PP_0708 – Putative Betaine-aldehyde dehydrogenase in Pseudomonas putida

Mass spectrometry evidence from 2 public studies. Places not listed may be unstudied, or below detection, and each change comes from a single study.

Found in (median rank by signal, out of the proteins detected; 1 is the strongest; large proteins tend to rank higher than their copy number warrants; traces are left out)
cultured cells: rank 1200 of 2600 (1 study)

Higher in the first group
rhamnolipid-producing Pseudomonas putida JAG1 (KT2440 derivative) cells grown in M9 mineral medium; acetate vs glucose as sole carbon source: 1.7x (n=5)

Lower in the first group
Pseudomonas putida KT2440 cells in early exponential growth; 30 mM NaF vs no NaF in PP_3125 deletion: 1.7x (n=3)